Bos taurus EPRS1 – Bifunctional glutamate/proline--tRNA ligase [G3X6L9]

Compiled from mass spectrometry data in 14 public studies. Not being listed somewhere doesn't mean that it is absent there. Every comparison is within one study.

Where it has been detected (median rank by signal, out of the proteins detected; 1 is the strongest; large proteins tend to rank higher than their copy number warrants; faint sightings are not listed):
• rumen epithelium	no. 55 of 3000 (1 study)
• kidney	no. 210 of 5200 (1 study)
• arcuate nucleus	no. 210 of 4300 (1 study)
• 8-12 cell embryo	no. 200 of 1600 (1 study)
• 4-6 cell embryo	no. 210 of 1600 (1 study)
• blastocyst	no. 300 of 2200 (2 studies, 220 to 380)
• submandibular gland	no. 470 of 3100 (1 study)
• endometrial epithelial cells	no. 360 of 1700 (1 study)
• corpus luteum	no. 390 of 1700 (1 study)
• embryo	no. 430 of 1700 (1 study)
• granulosa cells	no. 700 of 4100 (1 study)
• milk somatic cells	no. 800 of 1500 (1 study)

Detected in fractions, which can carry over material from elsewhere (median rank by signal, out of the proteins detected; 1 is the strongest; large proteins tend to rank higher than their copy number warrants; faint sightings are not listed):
• uterine fluid, extracellular vesicles	no. 330 of 1600 (2 studies, 72 to 590)

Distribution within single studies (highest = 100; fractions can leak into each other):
• ovarian medulla decellularized extracellular matrix 100, oviduct decellularized extracellular matrix 79, ovarian cortex decellularized extracellular matrix 73, endometrium decellularized extracellular matrix 48